adhP (Alcohol dehydrogenase, propanol-preferring), Escherichia coli [P39451]

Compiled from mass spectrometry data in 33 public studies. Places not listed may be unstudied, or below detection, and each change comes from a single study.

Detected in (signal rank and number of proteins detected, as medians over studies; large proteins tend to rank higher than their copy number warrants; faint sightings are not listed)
biofilm: rank 190 of 2100 (2 studies, 92 to 290)
cultured cells (Escherichia coli with Escherichia phage hildybeyeler): rank 740 of 2400 (1 study)
cultured cells (Escherichia coli with Piromyces finnis): rank 610 of 1600 (1 study)
cultured cells: rank 940 of 1900 (27 studies, middle half 340 to 1100)

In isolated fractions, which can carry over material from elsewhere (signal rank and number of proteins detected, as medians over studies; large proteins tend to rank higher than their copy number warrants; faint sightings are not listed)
colony biofilm, outer membrane and extracellular matrix: rank 87 of 610 (1 study)

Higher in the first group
Escherichia coli K12 cells recovered from titanium discs after 24 h | nanopillar surface NW-850-5 vs smooth titanium control surface | 3-fold (n=3)
uropathogenic Escherichia coli CFT073 cells grown in MOPS glucose minimal medium | fur deletion vs wild type, anaerobic growth | 3.3-fold (n=3)
uropathogenic Escherichia coli CFT073 cells grown in MOPS glucose minimal medium | fur ryhB double deletion vs wild type, anaerobic growth | 2.8-fold (n=3)
uropathogenic Escherichia coli CFT073 cells grown in MOPS glucose minimal medium | fur ryhB double deletion vs wild type, aerobic growth | 2.1-fold (n=3)
uropathogenic Escherichia coli CFT073 cells grown in MOPS glucose minimal medium | aerobic vs anaerobic growth, wild type | 3-fold (n=3)
Escherichia coli K-12 DH5α cells grown in M9LB medium | early stationary phase vs exponential phase | 3-fold (n=3)
OOPS interphase (protein-RNA adducts) from UV-cross-linked Escherichia coli K-12 DH5α cells grown in M9LB medium | early stationary phase vs exponential phase | 2.1-fold (n=3)
Escherichia coli K-12 MG1655 cultures | lon E240K suppressor vs rnpA49 parent, both at 30 C | 2.9-fold (n=2)
Escherichia coli K-12 MG1655 cultures | lon E240K suppressor vs rnpA49 parent, both at 40 C | 2.7-fold (n=2)
Escherichia coli K-12 MG1655 cultures | 5x rnpA49 amplification vs rnpA49 parent, both at 30 C | 2.1-fold (n=2)
Escherichia coli K-12 MG1655 cultures | 5x rnpA49 amplification vs rnpA49 parent, both at 40 C | 2-fold (n=2)
engineered E. coli strain MX203 cultures | 0.5 mM IPTG vs no IPTG, phaB plasmid | 2.4-fold (n=3)

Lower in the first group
Escherichia coli K-12 cells | editing-deficient IleRS vs wild-type IleRS, both with clpB deletion and valine added | 2.2-fold (n=4)
Escherichia coli K-12 cells | editing-deficient IleRS vs wild-type IleRS, both with clpB deletion and norvaline added | 1.7-fold (n=4)
Escherichia coli K-12 cells | valine added vs no addition, editing-deficient IleRS with clpB deletion | 1.7-fold (n=4)
Escherichia coli K-12 cells | norvaline added vs no addition, editing-deficient IleRS with clpB deletion | 1.6-fold (n=4); this study has 2 more such comparisons
Escherichia coli K-12 cells growing in LB | 90 min outgrowth vs stationary phase (0 min) | 2.2-fold (n=2)
extraintestinal pathogenic Escherichia coli strain UTI89 grown in LB to mid-log phase | miaA deletion vs wild type | 2.2-fold (n=3)
Escherichia coli K-12 MG1655 cells grown in Gutnick minimal medium and nitrogen-starved for 24 h | hfq deletion vs wild type | 3.1-fold (n=3)
Escherichia coli ATCC 25922 grown to early stationary phase in Mueller-Hinton broth | nitroxoline-resistant mutant M7 vs wild type | 1.8-fold (n=4)
Escherichia coli ATCC 25922 grown to early stationary phase in Mueller-Hinton broth | nitroxoline-resistant mutant M10 vs wild type | quantified only in wild type (n=4)
engineered formatotrophic Escherichia coli K4 strains carrying the mevalonate pathway plasmid | K4M* strain vs K4e parental strain, during mevalonate production | 2.3-fold (n=4)
engineered formatotrophic Escherichia coli K4 strains carrying the mevalonate pathway plasmid | evolved K4Me1 vs K4e parental strain, during mevalonate production | 3.8-fold (n=4)
engineered formatotrophic Escherichia coli K4 strains carrying the mevalonate pathway plasmid | evolved K4Me2 vs K4e parental strain, during mevalonate production | 12-fold (n=4)
engineered formatotrophic Escherichia coli K4 strains | evolved K4Me1 vs K4e parental strain | 3.6-fold (n=3)
engineered formatotrophic Escherichia coli K4 strains | evolved K4Me2 vs K4e parental strain | 4.6-fold (n=3)
Escherichia coli BLR(DE3) cells grown in Luria Bertani broth | stationary phase (22 h) vs exponential phase (3 h) | 7.8-fold (n=5)
Escherichia coli K-12 MG1655 cells in late stationary phase LB culture | tsp deletion vs wild type | 1.6-fold (n=3)

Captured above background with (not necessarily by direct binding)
pull-downs from Escherichia coli MG1655 lysate with His-tag immobilized DXPS | DXPS pull-down vs blank control | 58-fold (n=3, technical repeats)
pull-downs from Escherichia coli MG1655 lysate with immobilized DXPS-ABP 1 adducts | DXPS-ABP 1 adduct pull-down vs biotin control | 3.9-fold (n=3, technical repeats)